Title: D-3-phosphoglycerate dehydrogenase (PHGDH), Cavia porcellus

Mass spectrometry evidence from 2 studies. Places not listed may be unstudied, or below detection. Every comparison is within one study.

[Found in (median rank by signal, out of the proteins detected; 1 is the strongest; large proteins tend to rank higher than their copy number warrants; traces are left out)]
retina: #920 of 6600 (1 study)
sclera: #1200 of 6100 (1 study)
choroid: #1600 of 6700 (1 study)
cochlea: #710 of 1300 (1 study)